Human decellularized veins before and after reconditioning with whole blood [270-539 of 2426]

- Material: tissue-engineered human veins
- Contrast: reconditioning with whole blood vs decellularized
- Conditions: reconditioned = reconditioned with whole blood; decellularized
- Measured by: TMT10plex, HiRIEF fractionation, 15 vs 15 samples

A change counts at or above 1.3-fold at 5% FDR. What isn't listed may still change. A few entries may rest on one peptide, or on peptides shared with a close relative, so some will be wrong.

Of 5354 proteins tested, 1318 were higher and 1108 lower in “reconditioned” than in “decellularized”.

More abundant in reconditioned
- PF4 (Platelet factor 4) [5.3×, 15/15 agree]
- IGLV7-43 (Immunoglobulin lambda variable 7-43) [5.3×, 11/11 agree]
- JCHAIN (Immunoglobulin J chain) [5.3×, 15/15 agree]
- ARL6IP5 (PRA1 family protein 3) [5.2×, 8/8 agree]
- C4BPB (C4b-binding protein beta chain) [5.2×, 15/15 agree]
- FETUB (Fetuin-B) [5.2×, 15/15 agree]
- CXCL8 (Interleukin-8) [5.2×, 15/15 agree]
- RAB6B (Ras-related protein Rab-6B) [5.2×, 15/15 agree]
- PSTPIP2 (Proline-serine-threonine phosphatase-interacting protein 2) [5.2×, 15/15 agree]
- PNP (Purine nucleoside phosphorylase) [5.2×, 15/15 agree]
- CFP (Properdin) [5.2×, 15/15 agree]
- HADH (Hydroxyacyl-coenzyme A dehydrogenase, mitochondrial) [5.2×, 11/11 agree]
- APOD (Apolipoprotein D) [5.1×, 15/15 agree]
- STX11 (Syntaxin-11) [5.1×, 15/15 agree]
- IGHA1 (Immunoglobulin heavy constant alpha 1) [5.1×, 15/15 agree]
- CCL18 (C-C motif chemokine 18) [5.1×, 8/8 agree]
- ST13 (Hsc70-interacting protein) [5.1×, 9/11 agree]
- IGKV6D-21 (Immunoglobulin kappa variable 6D-21) [5.1×, 15/15 agree]
- CYB5R3 (NADH-cytochrome b5 reductase 3) [5.1×, 15/15 agree]
- C1S (Complement C1s subcomponent) [5.1×, 15/15 agree]
- AZGP1 (Zinc-alpha-2-glycoprotein) [5.1×, 15/15 agree]
- CLU (Clusterin) [5.1×, 15/15 agree]
- SELL (L-selectin) [5.1×, 15/15 agree]
- APOB (Apolipoprotein B-100) [5.1×, 15/15 agree]
- P0DOX2 (Immunoglobulin alpha-2 heavy chain) [5.1×, 15/15 agree]
- NDUFAF5 (Arginine-hydroxylase NDUFAF5, mitochondrial) [5×, 15/15 agree]
- TXN (Thioredoxin) [5×, 15/15 agree]
- HINT1 (Adenosine 5'-monophosphoramidase HINT1) [5×, 15/15 agree]
- HABP2 (Factor VII-activating protease) [5×, 15/15 agree]
- IGHV3-72 (Immunoglobulin heavy variable 3-72) [5×, 15/15 agree]
- IGLV3-19 (Immunoglobulin lambda variable 3-19) [5×, 15/15 agree]
- FGB (Fibrinogen beta chain) [5×, 15/15 agree]
- IGLV3-9 (Immunoglobulin lambda variable 3-9) [5×, 15/15 agree]
- GPX1 (Glutathione peroxidase 1) [5×, 15/15 agree]
- BASP1 (Brain acid soluble protein 1) [5×, 15/15 agree]
- ITGA2B (Integrin alpha-IIb) [5×, 15/15 agree]
- F11R (Junctional adhesion molecule A) [4.9×, 15/15 agree]
- GFUS (GDP-L-fucose synthase) [4.9×, 15/15 agree]
- IGHG3 (Immunoglobulin heavy constant gamma 3) [4.9×, 15/15 agree]
- IGLV8-61 (Immunoglobulin lambda variable 8-61) [4.9×, 15/15 agree]
- APOC4 (Apolipoprotein C-IV) [4.9×, 15/15 agree]
- CD47 (Leukocyte surface antigen CD47) [4.9×, 15/15 agree]
- SAA4 (Serum amyloid A-4 protein) [4.9×, 15/15 agree]
- CFB (Complement factor B) [4.9×, 15/15 agree]
- C4BPA (C4b-binding protein alpha chain) [4.9×, 15/15 agree]
- SERPINA6 (Corticosteroid-binding globulin) [4.9×, 15/15 agree]
- SH3BGRL (Adapter SH3BGRL) [4.9×, 15/15 agree]
- MMP3 (Stromelysin-1) [4.9×, 15/15 agree]
- ICAM1 (Intercellular adhesion molecule 1) [4.9×, 15/15 agree]
- APOF (Apolipoprotein F) [4.8×, 15/15 agree]
- SOD1 (Superoxide dismutase [Cu-Zn]) [4.8×, 15/15 agree]
- ADA2 (Adenosine deaminase 2) [4.8×, 15/15 agree]
- C4B (Complement C4-B) [4.8×, 15/15 agree]
- TMEM115 (Transmembrane protein 115) [4.8×, 15/15 agree]
- LY6G6F (Lymphocyte antigen 6 complex locus protein G6f) [4.8×, 11/11 agree]
- HBZ (Hemoglobin subunit zeta) [4.8×, 15/15 agree]
- IGLV3-25 (Immunoglobulin lambda variable 3-25) [4.8×, 15/15 agree]
- CKM (Creatine kinase M-type) [4.8×, 8/8 agree]
- COLEC11 (Collectin-11) [4.8×, 15/15 agree]
- IGHM (Immunoglobulin heavy constant mu) [4.8×, 15/15 agree]
- CA1 (Carbonic anhydrase 1) [4.8×, 15/15 agree]
- TUBB1 (Tubulin beta-1 chain) [4.8×, 15/15 agree]
- PLEK (Pleckstrin) [4.8×, 15/15 agree]
- S100A6 (Protein S100-A6) [4.7×, 15/15 agree]
- ATP5F1A (ATP synthase F(1) complex subunit alpha, mitochondrial) [4.7×, 15/15 agree]
- UGT8 (2-hydroxyacylsphingosine 1-beta-galactosyltransferase) [4.7×, 15/15 agree]
- PPIF (Peptidyl-prolyl cis-trans isomerase F, mitochondrial) [4.7×, 15/15 agree]
- IGLV9-49 (Immunoglobulin lambda variable 9-49) [4.7×, 13/15 agree]
- NME2 (Nucleoside diphosphate kinase B) [4.7×, 15/15 agree]
- SERPING1 (Plasma protease C1 inhibitor) [4.7×, 15/15 agree]
- DDT (D-dopachrome decarboxylase) [4.7×, 15/15 agree]
- HPR (Haptoglobin-related protein) [4.7×, 15/15 agree]
- CNDP1 (Beta-Ala-His dipeptidase) [4.7×, 15/15 agree]
- CFI (Complement factor I) [4.7×, 15/15 agree]
- IGFBP6 (Insulin-like growth factor-binding protein 6) [4.7×, 15/15 agree]
- VCL (Vinculin) [4.7×, 15/15 agree]
- ITGB3 (Integrin beta-3) [4.7×, 15/15 agree]
- IGHV2-70 (Immunoglobulin heavy variable 2-70) [4.7×, 11/11 agree]
- F5 (Coagulation factor V) [4.6×, 15/15 agree]
- HBA1 (Hemoglobin subunit alpha) [4.6×, 15/15 agree]
- HSPB1 (Heat shock protein beta-1) [4.6×, 15/15 agree]
- CTBS (Di-N-acetylchitobiase) [4.6×, 15/15 agree]
- PRKAR1A (cAMP-dependent protein kinase type I-alpha regulatory subunit) [4.6×, 15/15 agree]
- AFM (Afamin) [4.6×, 15/15 agree]
- VTN (Vitronectin) [4.6×, 15/15 agree]
- TAGLN2 (Transgelin-2) [4.5×, 15/15 agree]
- LCN2 (Neutrophil gelatinase-associated lipocalin) [4.5×, 15/15 agree]
- FGA (Fibrinogen alpha chain) [4.5×, 15/15 agree]
- SERPINA3 (Alpha-1-antichymotrypsin) [4.5×, 15/15 agree]
- PGM2L1 (Glucose 1,6-bisphosphate synthase) [4.5×, 15/15 agree]
- P4HA1 (Prolyl 4-hydroxylase subunit alpha-1) [4.5×, 15/15 agree]
- A1BG (Alpha-1B-glycoprotein) [4.5×, 15/15 agree]
- AHSP (Alpha-hemoglobin-stabilizing protein) [4.5×, 15/15 agree]
- C4A (Complement C4-A) [4.5×, 15/15 agree]
- IGHV3-64 (Immunoglobulin heavy variable 3-64) [4.5×, 15/15 agree]
- APCS (Serum amyloid P-component) [4.5×, 15/15 agree]
- IGLL1 (Immunoglobulin lambda-like polypeptide 1) [4.5×, 8/8 agree]
- PRDX2 (Peroxiredoxin-2) [4.5×, 15/15 agree]
- C3 (Complement C3) [4.5×, 15/15 agree]
- CPN2 (Carboxypeptidase N subunit 2) [4.4×, 15/15 agree]
- CD36 (Platelet glycoprotein 4) [4.4×, 15/15 agree]
- ECM1 (Extracellular matrix protein 1) [4.4×, 15/15 agree]
- EPX (Eosinophil peroxidase) [4.4×, 15/15 agree]
- LTF (Lactotransferrin) [4.4×, 15/15 agree]
- S100A9 (Protein S100-A9) [4.4×, 15/15 agree]
- DNAJB2 (DnaJ homolog subfamily B member 2) [4.4×, 15/15 agree]
- CAT (Catalase) [4.4×, 15/15 agree]
- F2 (Prothrombin) [4.4×, 15/15 agree]
- ABRACL (Costars family protein ABRACL) [4.4×, 15/15 agree]
- IGKV2D-29 (Immunoglobulin kappa variable 2D-29) [4.4×, 15/15 agree]
- CETP (Cholesteryl ester transfer protein) [4.4×, 15/15 agree]
- PARVB (Beta-parvin) [4.4×, 15/15 agree]
- MANF (Mesencephalic astrocyte-derived neurotrophic factor) [4.4×, 11/11 agree]
- VIM (Vimentin) [4.4×, 15/15 agree]
- F13A1 (Coagulation factor XIII A chain) [4.4×, 15/15 agree]
- IGLV4-60 (Immunoglobulin lambda variable 4-60) [4.4×, 11/11 agree]
- ESD (S-formylglutathione hydrolase) [4.4×, 15/15 agree]
- CA3 (Carbonic anhydrase 3) [4.4×, 15/15 agree]
- HLA-A (HLA class I histocompatibility antigen, A alpha chain) [4.3×, 8/8 agree]
- C7 (Complement component C7) [4.3×, 15/15 agree]
- BPGM (Bisphosphoglycerate mutase) [4.3×, 15/15 agree]
- GRHPR (Glyoxylate reductase/hydroxypyruvate reductase) [4.3×, 15/15 agree]
- MMRN1 (Multimerin-1) [4.3×, 15/15 agree]
- C6 (Complement component C6) [4.3×, 15/15 agree]
- ANXA3 (Annexin A3) [4.3×, 15/15 agree]
- MGST2 (Microsomal glutathione S-transferase 2) [4.3×, 8/8 agree]
- HGFAC (Hepatocyte growth factor activator serine protease) [4.3×, 15/15 agree]
- UCHL3 (Ubiquitin carboxyl-terminal hydrolase isozyme L3) [4.3×, 8/8 agree]
- RNH1 (Ribonuclease inhibitor) [4.3×, 15/15 agree]
- GOT1 (Aspartate aminotransferase, cytoplasmic) [4.3×, 15/15 agree]
- CD5L (CD5 antigen-like) [4.3×, 15/15 agree]
- IGHV1-24 (Immunoglobulin heavy variable 1-24) [4.3×, 15/15 agree]
- SERPINA7 (Thyroxine-binding globulin) [4.3×, 15/15 agree]
- FN3K (Fructosamine-3-kinase) [4.3×, 15/15 agree]
- CFH (Complement factor H) [4.3×, 15/15 agree]

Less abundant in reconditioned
- SMYD3 (Histone-lysine N-methyltransferase SMYD3) [1.8×, 15/15 agree]
- SNX24 (Sorting nexin-24) [1.8×, 15/15 agree]
- LRP8 (Low-density lipoprotein receptor-related protein 8) [1.8×, 15/15 agree]
- SLC15A4 (Solute carrier family 15 member 4) [1.8×, 15/15 agree]
- HELB (DNA helicase B) [1.8×, 15/15 agree]
- HOGA1 (4-hydroxy-2-oxoglutarate aldolase, mitochondrial) [1.8×, 15/15 agree]
- LUC7L3 (Luc7-like protein 3) [1.8×, 15/15 agree]
- PRKAG2 (5'-AMP-activated protein kinase subunit gamma-2) [1.8×, 13/15 agree]
- HACL1 (2-hydroxyacyl-CoA lyase 1) [1.8×, 11/11 agree]
- ATP6V0D2 (V-type proton ATPase subunit d 2) [1.8×, 8/8 agree]
- PKNOX1 (Homeobox protein PKNOX1) [1.8×, 15/15 agree]
- SLC30A7 (Zinc transporter 7) [1.8×, 15/15 agree]
- P2RY12 (P2Y purinoceptor 12) [1.8×, 12/12 agree]
- SERPINB7 (Serpin B7) [1.8×, 13/15 agree]
- ECHDC1 (Ethylmalonyl-CoA decarboxylase) [1.8×, 15/15 agree]
- MAPK15 (Mitogen-activated protein kinase 15) [1.8×, 13/15 agree]
- RHOT1 (Mitochondrial Rho GTPase 1) [1.8×, 15/15 agree]
- CCT6B (T-complex protein 1 subunit zeta-2) [1.8×, 10/11 agree]
- PIGU (GPI-anchor transamidase component PIGU) [1.8×, 10/11 agree]
- OGFR (Opioid growth factor receptor) [1.8×, 15/15 agree]
- NDUFA6 (NADH dehydrogenase [ubiquinone] 1 alpha subcomplex subunit 6) [1.8×, 14/15 agree]
- PTCD3 (Small ribosomal subunit protein mS39) [1.8×, 11/11 agree]
- APBB1IP (Amyloid beta A4 precursor protein-binding family B member 1-interacting protein) [1.8×, 15/15 agree]
- SCD5 (Stearoyl-CoA desaturase 5) [1.8×, 14/15 agree]
- NUP50 (Nuclear pore complex protein Nup50) [1.8×, 15/15 agree]
- PORCN (Protein-serine O-palmitoleoyltransferase porcupine) [1.8×, 15/15 agree]
- STXBP6 (Syntaxin-binding protein 6) [1.8×, 11/11 agree]
- AGPAT3 (1-acyl-sn-glycerol-3-phosphate acyltransferase gamma) [1.8×, 15/15 agree]
- MRPS23 (Small ribosomal subunit protein mS23) [1.8×, 14/15 agree]
- SLC2A13 (Proton myo-inositol cotransporter) [1.8×, 15/15 agree]
- CBX5 (Chromobox protein homolog 5) [1.8×, 13/15 agree]
- SLC25A10 (Mitochondrial dicarboxylate carrier) [1.8×, 14/15 agree]
- VWA1 (von Willebrand factor A domain-containing protein 1) [1.8×, 12/12 agree]
- GSTCD (Glutathione S-transferase C-terminal domain-containing protein) [1.8×, 11/11 agree]
- L3MBTL2 (Lethal(3)malignant brain tumor-like protein 2) [1.8×, 15/15 agree]
- PRKD3 (Serine/threonine-protein kinase D3) [1.8×, 15/15 agree]
- RPL34 (Large ribosomal subunit protein eL34) [1.8×, 15/15 agree]
- SIGIRR (Single Ig IL-1-related receptor) [1.8×, 12/12 agree]
- SPATA20 (Spermatogenesis-associated protein 20) [1.8×, 15/15 agree]
- COL5A1 (Collagen alpha-1(V) chain) [1.8×, 15/15 agree]
- GPC4 (Glypican-4) [1.8×, 13/15 agree]
- ACSL6 (Long-chain-fatty-acid--CoA ligase 6) [1.8×, 11/11 agree]
- FAM210A (Protein FAM210A) [1.8×, 14/15 agree]
- HNRNPU (Heterogeneous nuclear ribonucleoprotein U) [1.8×, 15/15 agree]
- UBE2Q2 (Ubiquitin-conjugating enzyme E2 Q2) [1.8×, 15/15 agree]
- PTPRD (Receptor-type tyrosine-protein phosphatase delta) [1.8×, 11/11 agree]
- TM2D1 (TM2 domain-containing protein 1) [1.8×, 11/11 agree]
- SIK2 (Serine/threonine-protein kinase SIK2) [1.8×, 9/11 agree]
- SAMD8 (Sphingomyelin synthase-related protein 1) [1.8×, 15/15 agree]
- UBE3B (Ubiquitin-protein ligase E3B) [1.8×, 15/15 agree]
- MOB4 (MOB-like protein phocein) [1.8×, 13/15 agree]
- RHBDD2 (Rhomboid domain-containing protein 2) [1.8×, 9/11 agree]
- RANBP6 (Ran-binding protein 6) [1.8×, 14/15 agree]
- NCBP3 (Nuclear cap-binding protein subunit 3) [1.8×, 11/11 agree]
- MT-CO1 (Cytochrome c oxidase subunit 1) [1.8×, 14/15 agree]
- CSAD (Cysteine sulfinic acid decarboxylase) [1.8×, 15/15 agree]
- NUBPL (Iron-sulfur cluster transfer protein NUBPL) [1.8×, 15/15 agree]
- NEK8 (Serine/threonine-protein kinase Nek8) [1.8×, 8/8 agree]
- METTL21A (Protein N-lysine methyltransferase METTL21A) [1.8×, 8/8 agree]
- CRIP2 (Cysteine-rich protein 2) [1.8×, 15/15 agree]
- ACAD11 (Acyl-CoA dehydrogenase family member 11) [1.8×, 15/15 agree]
- SELENON (Selenoprotein N) [1.8×, 15/15 agree]
- DHRS7B (Dehydrogenase/reductase SDR family member 7B) [1.8×, 15/15 agree]
- DNAJC10 (DnaJ homolog subfamily C member 10) [1.7×, 15/15 agree]
- ATP2B3 (Plasma membrane calcium-transporting ATPase 3) [1.7×, 8/8 agree]
- ROR2 (Tyrosine-protein kinase transmembrane receptor ROR2) [1.7×, 11/11 agree]
- RARRES2 (Retinoic acid receptor responder protein 2) [1.7×, 14/15 agree]
- RHOBTB3 (Rho-related BTB domain-containing protein 3) [1.7×, 8/8 agree]
- WDR47 (WD repeat-containing protein 47) [1.7×, 14/15 agree]
- GTF3C1 (General transcription factor 3C polypeptide 1) [1.7×, 12/15 agree]
- TMEM245 (Transmembrane protein 245) [1.7×, 10/11 agree]
- KLHL22 (Kelch-like protein 22) [1.7×, 15/15 agree]
- LARP4 (La-related protein 4) [1.7×, 11/11 agree]
- CTIF (CBP80/20-dependent translation initiation factor) [1.7×, 15/15 agree]
- FTO (Alpha-ketoglutarate-dependent dioxygenase FTO) [1.7×, 14/15 agree]
- MRPL49 (Large ribosomal subunit protein mL49) [1.7×, 14/15 agree]
- ZBTB8OS (Protein archease) [1.7×, 15/15 agree]
- GGCX (Vitamin K-dependent gamma-carboxylase) [1.7×, 15/15 agree]
- ASS1 (Argininosuccinate synthase) [1.7×, 15/15 agree]
- RAB11FIP5 (Rab11 family-interacting protein 5) [1.7×, 15/15 agree]
- IFI44 (Interferon-induced protein 44) [1.7×, 12/15 agree]
- CHMP3 (Charged multivesicular body protein 3) [1.7×, 11/11 agree]
- BBS9 (Protein PTHB1) [1.7×, 11/11 agree]
- TMEM109 (Voltage-gated monoatomic cation channel TMEM109) [1.7×, 14/15 agree]
- TUBB3 (Tubulin beta-3 chain) [1.7×, 15/15 agree]
- KATNA1 (Katanin p60 ATPase-containing subunit A1) [1.7×, 8/8 agree]
- ELOVL6 (Very long chain fatty acid elongase 6) [1.7×, 13/15 agree]
- GUF1 (Translation factor GUF1, mitochondrial) [1.7×, 12/12 agree]
- BCKDHB (2-oxoisovalerate dehydrogenase subunit beta, mitochondrial) [1.7×, 15/15 agree]
- TRAM1 (Translocating chain-associated membrane protein 1) [1.7×, 15/15 agree]
- RPL31 (Large ribosomal subunit protein eL31) [1.7×, 15/15 agree]
- PGK2 (Phosphoglycerate kinase 2) [1.7×, 15/15 agree]
- DIMT1 (Dimethyladenosine transferase) [1.7×, 10/11 agree]
- PRORP (Mitochondrial ribonuclease P catalytic subunit) [1.7×, 11/11 agree]
- RPL36A (Large ribosomal subunit protein eL42) [1.7×, 15/15 agree]
- ME3 (NADP-dependent malic enzyme, mitochondrial) [1.7×, 14/15 agree]
- CD34 (Hematopoietic progenitor cell antigen CD34) [1.7×, 14/15 agree]
- CAMK2G (Calcium/calmodulin-dependent protein kinase type II subunit gamma) [1.7×, 15/15 agree]
- CA5B (Carbonic anhydrase 5B, mitochondrial) [1.7×, 15/15 agree]
- GAMT (Guanidinoacetate N-methyltransferase) [1.7×, 11/11 agree]
- MORC2 (ATPase MORC2) [1.7×, 15/15 agree]
- SORBS3 (Vinexin) [1.7×, 15/15 agree]
- OGN (Mimecan) [1.7×, 15/15 agree]
- B4GALT4 (Beta-1,4-galactosyltransferase 4) [1.7×, 15/15 agree]
- SNU13 (NHP2-like protein 1) [1.7×, 15/15 agree]
- VRK2 (Serine/threonine-protein kinase VRK2) [1.7×, 11/11 agree]
- DPY19L1 (Protein C-mannosyl-transferase DPY19L1) [1.7×, 15/15 agree]
- PSAT1 (Phosphoserine aminotransferase) [1.7×, 15/15 agree]
- MOSPD2 (Motile sperm domain-containing protein 2) [1.7×, 14/15 agree]
- TFCP2 (Alpha-globin transcription factor CP2) [1.7×, 15/15 agree]
- PIK3CG (Phosphatidylinositol 4,5-bisphosphate 3-kinase catalytic subunit gamma isoform) [1.7×, 11/11 agree]
- HPF1 (Histone PARylation factor 1) [1.7×, 11/11 agree]
- ATP1B3 (Sodium/potassium-transporting ATPase subunit beta-3) [1.7×, 15/15 agree]
- RTF2 (Replication termination factor 2) [1.7×, 11/11 agree]
- TM9SF3 (Transmembrane 9 superfamily member 3) [1.7×, 15/15 agree]
- BCKDK (Branched-chain alpha-ketoacid dehydrogenase kinase) [1.7×, 15/15 agree]
- PDHX (Pyruvate dehydrogenase protein X component, mitochondrial) [1.7×, 15/15 agree]
- GORASP2 (Golgi reassembly-stacking protein 2) [1.7×, 15/15 agree]
- WNK2 (Serine/threonine-protein kinase WNK2) [1.7×, 11/11 agree]
- BTBD9 (BTB/POZ domain-containing protein 9) [1.7×, 11/11 agree]
- SACS (Sacsin) [1.7×, 15/15 agree]
- D2HGDH (D-2-hydroxyglutarate dehydrogenase, mitochondrial) [1.7×, 11/11 agree]
- MTMR2 (Phosphatidylinositol-3,5-bisphosphate 3-phosphatase MTMR2) [1.7×, 10/11 agree]
- TMEM167A (Protein kish-A) [1.7×, 15/15 agree]
- SLC1A4 (Neutral amino acid transporter A) [1.7×, 15/15 agree]
- FTH1 (Ferritin heavy chain) [1.7×, 15/15 agree]
- CDC27 (Cell division cycle protein 27 homolog) [1.7×, 15/15 agree]
- COLEC12 (Collectin-12) [1.7×, 15/15 agree]
- SLITRK3 (SLIT and NTRK-like protein 3) [1.7×, 15/15 agree]
- DENND4B (DENN domain-containing protein 4B) [1.7×, 15/15 agree]
- AFG1L (AFG1-like ATPase) [1.7×, 15/15 agree]
- PLEKHG1 (Pleckstrin homology domain-containing family G member 1) [1.7×, 8/8 agree]
- RXRB (Retinoic acid receptor RXR-beta) [1.7×, 15/15 agree]
- XPC (DNA repair protein complementing XP-C cells) [1.7×, 15/15 agree]
- INTS8 (Integrator complex subunit 8) [1.7×, 15/15 agree]